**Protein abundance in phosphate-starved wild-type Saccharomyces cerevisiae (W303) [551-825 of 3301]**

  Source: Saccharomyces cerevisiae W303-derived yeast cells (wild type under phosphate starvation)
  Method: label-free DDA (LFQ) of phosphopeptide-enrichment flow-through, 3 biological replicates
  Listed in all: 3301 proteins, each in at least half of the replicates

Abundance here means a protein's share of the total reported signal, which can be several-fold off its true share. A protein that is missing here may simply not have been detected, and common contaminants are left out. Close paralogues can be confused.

  26S proteasome regulatory subunit 4 homolog (RPT2) — 0.029%
  T-complex protein 1 subunit beta (CCT2) — 0.029%
  Carbamoyl phosphate synthase arginine-specific large chain (CPA2) — 0.029%
  ATP-dependent RNA helicase DBP2 (DBP2) — 0.029%
  Protein AIM2 (AIM2) — 0.029%
  cAMP-dependent protein kinase regulatory subunit (BCY1) — 0.029%
  Proteasome subunit beta type-7 (PRE4) — 0.029%
  26S proteasome regulatory subunit RPN13 (RPN13) — 0.029%
  ATP-dependent RNA helicase DBP5 (DBP5) — 0.029%
  Eukaryotic translation initiation factor 4E (CDC33) — 0.029%
  Actin cytoskeleton-regulatory complex protein END3 (END3) — 0.029%
  Adenosine 5'-monophosphoramidase HNT1 (HNT1) — 0.029%
  Actin-related protein 2 (ARP2) — 0.029%
  NADP-dependent alcohol dehydrogenase 6 (ADH6) — 0.029%
  Maintenance of telomere capping protein 1 (MTC1) — 0.029%
  Proteasome subunit alpha type-1 (SCL1) — 0.028%
  Increased sodium tolerance protein 2 (IST2) — 0.028%
  Enoyl-[acyl-carrier-protein] reductase, mitochondrial (ETR1) — 0.028%
  Ornithine carbamoyltransferase (ARG3) — 0.028%
  Nucleosome assembly protein (NAP1) — 0.028%
  Polyol phosphate phosphatase PYP1 (PYP1) — 0.028%
  Nuclear and cytoplasmic polyadenylated RNA-binding protein PUB1 (PUB1) — 0.028%
  Aspartokinase (HOM3) — 0.028%
  Protein HRI1 (HRI1) — 0.028%
  Cytochrome c oxidase subunit 26, mitochondrial (COX26) — 0.028%
  Translation initiation factor RLI1 (RLI1) — 0.028%
  Imidazole glycerol phosphate synthase hisHF (HIS7) — 0.028%
  Gamma-glutamyl phosphate reductase (PRO2) — 0.027%
  Uncharacterized membrane protein YML131W (YML131W) — 0.027%
  S-formylglutathione hydrolase (YJL068C) — 0.027%
  D-2-hydroxyglutarate--pyruvate transhydrogenase DLD3 (DLD3) — 0.027%
  Resistance to glucose repression protein 1 (REG1) — 0.027%
  ERAD-associated E3 ubiquitin-protein ligase DOA10 (SSM4) — 0.027%
  Putative proline--tRNA ligase YHR020W (YHR020W) — 0.027%
  Serine hydroxymethyltransferase, mitochondrial (SHM1) — 0.027%
  Nucleoporin NSP1 (NSP1) — 0.027%
  SUR7 family protein FMP45 (FMP45) — 0.027%
  D-arabinono-1,4-lactone oxidase (ALO1) — 0.027%
  Myosin tail region-interacting protein MTI1 (BBC1) — 0.027%
  Large ribosomal subunit protein eL43B (RPL43B/RPL43A) — 0.027%
  Large ribosomal subunit protein bL12m (MNP1) — 0.027%
  Acetylornithine aminotransferase, mitochondrial (ARG8) — 0.026%
  Cruciform DNA-recognizing protein 1 (CRP1) — 0.026%
  T-complex protein 1 subunit alpha (TCP1) — 0.026%
  D-arabinose 1-dehydrogenase (ARA2) — 0.026%
  Reduced viability upon starvation protein 161 (RVS161) — 0.026%
  Ornithine aminotransferase (CAR2) — 0.026%
  GTP-binding protein YPT52 (YPT52) — 0.026%
  Actin-related protein 2/3 complex subunit 2 (ARC35) — 0.026%
  Structural maintenance of chromosomes protein 3 (SMC3) — 0.026%
  26S proteasome regulatory subunit RPN7 (RPN7) — 0.026%
  Glutathione reductase (GLR1) — 0.025%
  EH domain-containing and endocytosis protein 1 (EDE1) — 0.025%
  Mitochondrial import inner membrane translocase subunit TIM9 (TIM9) — 0.025%
  Protein transport protein SEC13 (SEC13) — 0.025%
  DNA-directed RNA polymerase I subunit RPA49 (RPA49) — 0.025%
  Proteasome subunit alpha type-5 (PUP2) — 0.025%
  Proteasome subunit beta type-3 (PUP3) — 0.025%
  T-complex protein 1 subunit theta (CCT8) — 0.025%
  TPR repeat-containing protein associated with Hsp90 (TAH1) — 0.025%
  26S proteasome regulatory subunit 8 homolog (RPT6) — 0.025%
  Ras-like protein 2 (RAS2) — 0.025%
  Actin-interacting protein 1 (AIP1) — 0.025%
  Ubiquitin domain-containing protein DSK2 (DSK2) — 0.025%
  Clathrin light chain (CLC1) — 0.025%
  26S proteasome regulatory subunit 7 homolog (RPT1) — 0.025%
  Inorganic phosphate transporter PHO86 (PHO86) — 0.024%
  Pyruvate dehydrogenase complex protein X component, mitochondrial (PDX1) — 0.024%
  Succinate-semialdehyde dehydrogenase [NADP(+)] (UGA2) — 0.024%
  Mitochondrial import receptor subunit TOM70 (TOM70) — 0.024%
  Prohibitin-2 (PHB2) — 0.024%
  Probable electron transfer flavoprotein subunit alpha, mitochondrial (AIM45) — 0.024%
  Sec sixty-one protein homolog (SSH1) — 0.024%
  H/ACA ribonucleoprotein complex subunit GAR1 (GAR1) — 0.024%
  Non-histone chromosomal protein 6B (NHP6B) — 0.024%
  Protein ARG5,6, mitochondrial (ARG5,6) — 0.024%
  Ferrochelatase, mitochondrial (HEM15) — 0.024%
  Non-histone chromosomal protein 6A (NHP6A) — 0.024%
  Protein HBT1 (HBT1) — 0.024%
  Importin subunit alpha (SRP1) — 0.024%
  Cytochrome b-c1 complex subunit 6, mitochondrial (QCR6) — 0.024%
  Ypt/Rab-type GTPase YPT7 (YPT7) — 0.024%
  Fumarate hydratase, mitochondrial (FUM1) — 0.023%
  Probable secreted beta-glucosidase UTH1 (UTH1) — 0.023%
  Oxysterol-binding protein homolog 4 (KES1) — 0.023%
  26S proteasome regulatory subunit RPN10 (RPN10) — 0.023%
  Small ribosomal subunit protein eS25A (RPS25A/RPS25B) — 0.023%
  Sideroflexin FSF1 (FSF1) — 0.023%
  Eukaryotic translation initiation factor 2 subunit beta (SUI3) — 0.023%
  Uncharacterized protein YIL002W-A (YIL002W-A) — 0.023%
  Large ribosomal subunit protein uL13A (RPL16A) — 0.023%
  Cytochrome c oxidase subunit 5B, mitochondrial (COX5B) — 0.023%
  Eukaryotic translation initiation factor 3 subunit I (TIF34) — 0.023%
  Acyl-CoA desaturase 1 (OLE1) — 0.023%
  Glutamate synthase [NADH] (GLT1) — 0.023%
  Pyridoxamine 5'-phosphate oxidase (PDX3) — 0.023%
  Eukaryotic translation initiation factor 1A (TIF11) — 0.023%
  Low specificity L-threonine aldolase (GLY1) — 0.023%
  Uridylate kinase (URA6) — 0.023%
  Clustered mitochondria protein 1 (CLU1) — 0.023%
  Suppressor of kinetochore protein 1 (SKP1) — 0.023%
  Uncharacterized protein YMR315W (YMR315W) — 0.022%
  Large ribosomal subunit protein eL24B (RPL24B) — 0.022%
  Uncharacterized protein YMR074C (YMR074C) — 0.022%
  Structural maintenance of chromosomes protein 4 (SMC4) — 0.022%
  Prohibitin-1 (PHB1) — 0.022%
  T-complex protein 1 subunit zeta (CCT6) — 0.022%
  Coatomer subunit gamma (SEC21) — 0.022%
  Protein SSO2 (SSO2) — 0.022%
  30 kDa heat shock protein (HSP30) — 0.022%
  T-complex protein 1 subunit epsilon (CCT5) — 0.022%
  [PIN+] prion protein RNQ1 (RNQ1) — 0.022%
  NADPH-dependent 1-acyldihydroxyacetone phosphate reductase (AYR1) — 0.022%
  NADH-cytochrome b5 reductase 1 (CBR1) — 0.022%
  Coatomer subunit epsilon (SEC28) — 0.022%
  Rho GDP-dissociation inhibitor (RDI1) — 0.022%
  Actin-related protein 2/3 complex subunit 5 (ARC15) — 0.022%
  Methionine--tRNA ligase, cytoplasmic (MES1) — 0.022%
  Proteasome subunit beta type-4 (PRE1) — 0.022%
  Histidine--tRNA ligase, mitochondrial (HTS1) — 0.021%
  Delta-1-pyrroline-5-carboxylate dehydrogenase, mitochondrial (PUT2) — 0.021%
  Deoxyhypusine hydroxylase (LIA1) — 0.021%
  Zinc finger chaperone ZPR1 (ZPR1) — 0.021%
  Cytosolic neutral trehalase (NTH1) — 0.021%
  Mitochondrial fusion and transport protein UGO1 (UGO1) — 0.021%
  Probable oxidoreductase AIM17 (AIM17) — 0.021%
  V-type proton ATPase subunit d (VMA6) — 0.021%
  3-hydroxyanthranilate 3,4-dioxygenase (BNA1) — 0.021%
  Probable circularly permuted 1,3-beta-glucanase TOS1 (TOS1) — 0.021%
  Cell division control protein 12 (CDC12) — 0.021%
  Phosphoribosylformylglycinamidine synthase (ADE6) — 0.021%
  NADPH--cytochrome P450 reductase (NCP1) — 0.021%
  Phospholipid:diacylglycerol acyltransferase (LRO1) — 0.021%
  V-type proton ATPase subunit D (VMA8) — 0.021%
  Ras-related protein SEC4 (SEC4) — 0.021%
  Ubiquitin-conjugating enzyme variant MMS2 (MMS2) — 0.021%
  Monothiol glutaredoxin-4 (GRX4) — 0.021%
  Mitochondrial import receptor subunit TOM22 (TOM22) — 0.021%
  Vacuolar protein 8 (VAC8) — 0.021%
  1,3-beta-glucan synthase component FKS1 (FKS1) — 0.021%
  Dolichyl-phosphate-mannose--protein mannosyltransferase 1 (PMT1) — 0.02%
  Putative carboxymethylenebutenolidase (YDL086W) — 0.02%
  Eisosome protein 1 (EIS1) — 0.02%
  Thioredoxin-3, mitochondrial (TRX3) — 0.02%
  26S proteasome regulatory subunit RPN9 (RPN9) — 0.02%
  Uncharacterized protein YMR196W (YMR196W) — 0.02%
  CTP synthase 1 (URA7) — 0.02%
  Actin-related protein 2/3 complex subunit 1 (ARC40) — 0.02%
  Phosphoacetylglucosamine mutase (PCM1) — 0.02%
  Putative glucokinase-2 (EMI2) — 0.02%
  Coatomer subunit beta (SEC26) — 0.02%
  Cu(2+) suppressing and bleomycin sensitive protein 1 (CUB1) — 0.02%
  Family of serine hydrolases 1 (FSH1) — 0.02%
  Orotate phosphoribosyltransferase 1 (URA5) — 0.02%
  Uncharacterized oxidoreductase YIR035C (YIR035C) — 0.02%
  GrpE protein homolog, mitochondrial (MGE1) — 0.02%
  Coatomer subunit beta' (SEC27) — 0.02%
  Eukaryotic translation initiation factor 5B (FUN12) — 0.02%
  Cap-associated protein CAF20 (CAF20) — 0.02%
  Actin-related protein 2/3 complex subunit 4 (ARC19) — 0.02%
  Non-classical export protein 2 (NCE102) — 0.02%
  Mitochondrial acidic protein MAM33 (MAM33) — 0.02%
  Eukaryotic translation initiation factor 3 subunit B (PRT1) — 0.02%
  Styryl dye vacuolar localization protein 3 (SVL3) — 0.02%
  Translation machinery-associated protein 7 (TMA7) — 0.02%
  Protein transport protein SEC24 (SEC24) — 0.02%
  UDP-N-acetylglucosamine pyrophosphorylase (QRI1) — 0.019%
  Bifunctional purine biosynthesis protein ADE16 (ADE16) — 0.019%
  Protein RFS1 (RFS1) — 0.019%
  Protein DOP1 (DOP1) — 0.019%
  Dolichyl-diphosphooligosaccharide--protein glycosyltransferase subunit WBP1 (WBP1) — 0.019%
  CTP synthase 2 (URA8) — 0.019%
  ATP-dependent (S)-NAD(P)H-hydrate dehydratase (NNR2) — 0.019%
  Nicotinate phosphoribosyltransferase (NPT1) — 0.019%
  Centromere-binding protein 1 (CBF1) — 0.019%
  Ergosterol biosynthetic protein 28 (ERG28) — 0.019%
  Oxysterol-binding protein homolog 7 (OSH7) — 0.019%
  Eukaryotic initiation factor 4F subunit p150 (TIF4631) — 0.019%
  Homocysteine S-methyltransferase 2 (SAM4) — 0.019%
  Threonine dehydratase, mitochondrial (ILV1) — 0.019%
  Adenylosuccinate lyase (ADE13) — 0.019%
  Multifunctional tryptophan biosynthesis protein (TRP3) — 0.019%
  UV excision repair protein RAD23 (RAD23) — 0.019%
  Coatomer subunit delta (RET2) — 0.019%
  Anthranilate synthase component 1 (TRP2) — 0.019%
  Ribulose-phosphate 3-epimerase (RPE1) — 0.019%
  Autophagy-related protein 33 (ATG33) — 0.018%
  Glyoxylate reductase 1 (GOR1) — 0.018%
  Cytochrome c oxidase subunit 5A, mitochondrial (COX5A) — 0.018%
  Protease A inhibitor 3 (PAI3) — 0.018%
  Glyoxalase I (GLO1) — 0.018%
  Very-long-chain 3-oxoacyl-CoA reductase (IFA38) — 0.018%
  Inosine-5'-monophosphate dehydrogenase 4 (IMD4) — 0.018%
  Dihydroorotate dehydrogenase (fumarate) (URA1) — 0.018%
  Phosphoglycerate mutase 2 (GPM2) — 0.018%
  Alpha-mannosidase (AMS1) — 0.018%
  Uncharacterized glycosyl hydrolase YBR056W (YBR056W) — 0.018%
  Hsp90 co-chaperone Cdc37 (CDC37) — 0.018%
  Prefoldin subunit 6 (YKE2) — 0.018%
  Eukaryotic translation initiation factor 3 subunit C (NIP1) — 0.018%
  NADPH-dependent aldehyde reductase ARI1 (ARI1) — 0.018%
  Cytochrome b5 (CYB5) — 0.018%
  NAD-dependent malic enzyme, mitochondrial (MAE1) — 0.018%
  Large ribosomal subunit protein uL6B (RPL9B) — 0.018%
  Proteasome subunit alpha type-3 (PRE9) — 0.018%
  Importin subunit beta-1 (KAP95) — 0.018%
  Methylenetetrahydrofolate dehydrogenase [NAD(+)] (MTD1) — 0.018%
  Protein phosphatase 2C homolog 2 (PTC2) — 0.018%
  C-22 sterol desaturase ERG5 (ERG5) — 0.018%
  Uncharacterized protein YLR257W (YLR257W) — 0.018%
  Homoserine kinase (THR1) — 0.018%
  26S proteasome regulatory subunit RPN12 (RPN12) — 0.018%
  Ubiquitin carboxyl-terminal hydrolase 6 (UBP6) — 0.018%
  Cysteine--tRNA ligase (YNL247W) — 0.018%
  Mitochondrial import inner membrane translocase subunit TIM50 (TIM50) — 0.018%
  Delta(24(24(1)))-sterol reductase ERG4 (ERG4) — 0.017%
  Glycolipid 2-alpha-mannosyltransferase (KRE2) — 0.017%
  Uncharacterized protein YGR130C (YGR130C) — 0.017%
  Glycerol-3-phosphate dehydrogenase, mitochondrial (GUT2) — 0.017%
  Coatomer subunit zeta (RET3) — 0.017%
  HMG2-induced ER-remodeling protein 1 (HER1) — 0.017%
  Nucleoporin NUP85 (NUP85) — 0.017%
  Trehalose synthase complex regulatory subunit TPS3 (TPS3) — 0.017%
  Actin-related protein 2/3 complex subunit 3 (ARC18) — 0.017%
  T-complex protein 1 subunit delta (CCT4) — 0.017%
  Serine/threonine-protein phosphatase PP2A-1 catalytic subunit (PPH21) — 0.017%
  Monothiol glutaredoxin-3 (GRX3) — 0.017%
  ATP synthase subunit e, mitochondrial (TIM11) — 0.017%
  26S proteasome complex subunit SEM1 (SEM1) — 0.017%
  Branched-chain-amino-acid aminotransferase, cytosolic (BAT2) — 0.017%
  Monothiol glutaredoxin-5, mitochondrial (GRX5) — 0.017%
  Hydroxyacylglutathione hydrolase, cytoplasmic isozyme (GLO2) — 0.017%
  Tryptophan--tRNA ligase, cytoplasmic (WRS1) — 0.017%
  Vacuolar protein sorting-associated protein 21 (VPS21) — 0.017%
  Eukaryotic translation initiation factor 3 subunit G (TIF35) — 0.017%
  Protein GLC8 (GLC8) — 0.017%
  DNA-directed RNA polymerase II subunit RPB3 (RPB3) — 0.017%
  Phosphoglucomutase 1 (PGM1) — 0.017%
  Protein phosphatase 1 regulatory subunit SDS22 (SDS22) — 0.017%
  Glutamine--tRNA ligase (GLN4) — 0.017%
  Guanine nucleotide-binding protein alpha-2 subunit (GPA2) — 0.017%
  Vacuolar-sorting protein SNF7 (SNF7) — 0.017%
  Protein kinase MCK1 (MCK1) — 0.017%
  Lanosterol 14-alpha demethylase CYP51 (ERG11) — 0.017%
  Plasma membrane ATPase 2 (PMA2) — 0.017%
  Mitochondrial oxaloacetate transport protein (OAC1) — 0.017%
  1,3-beta-glucanosyltransferase GAS5 (GAS5) — 0.017%
  Ribose-phosphate pyrophosphokinase 1 (PRS1) — 0.017%
  Probable transcriptional regulatory protein HAH1 (YGR021W) — 0.017%, found in 2 of 3
  Ubiquitin carboxyl-terminal hydrolase RPN11 (RPN11) — 0.017%
  Fatty aldehyde dehydrogenase HFD1 (HFD1) — 0.017%
  Vacuolar serine-type carboxypeptidase ATG42 (ATG42) — 0.017%
  Protein phosphatase PP2A regulatory subunit A (TPD3) — 0.017%
  Inositol hexakisphosphate and diphosphoinositol-pentakisphosphate kinase (VIP1) — 0.017%
  Benzil reductase ((S)-benzoin forming) IRC24 (IRC24) — 0.016%
  L-lactate dehydrogenase (cytochrome) (CYB2) — 0.016%
  Leucine aminopeptidase 2 (LAP2) — 0.016%
  MYG1 protein YER156C (YER156C) — 0.016%
  Cytochrome b-c1 complex subunit 10, mitochondrial (QCR10) — 0.016%
  Tricalbin-3 (TCB3) — 0.016%
  Vacuolar zinc transporter ZRC1 (ZRC1) — 0.016%
  Exportin-1 (CRM1) — 0.016%
  5'-3' exoribonuclease 1 (XRN1) — 0.016%
  cAMP-dependent protein kinase type 2 (TPK2) — 0.016%
  Heat shock protein SSA3 (SSA3) — 0.016%
  Adenine phosphoribosyltransferase 1 (APT1) — 0.016%
  Serine palmitoyltransferase 1 (LCB1) — 0.016%
  DNA-directed RNA polymerases I and III subunit RPAC1 (RPC40) — 0.016%
  Peptidyl-prolyl cis-trans isomerase FPR2 (FPR2) — 0.016%
  Cysteine desulfurase, mitochondrial (NFS1) — 0.016%
  Hypoxanthine-guanine phosphoribosyltransferase (HPT1) — 0.016%
  Inositol monophosphatase 2 (INM2) — 0.016%
  Mitochondrial import inner membrane translocase subunit TIM44 (TIM44) — 0.016%
  26S proteasome regulatory subunit RPN5 (RPN5) — 0.016%
  Altered inheritance of mitochondria protein 41, mitochondrial (AIM41) — 0.016%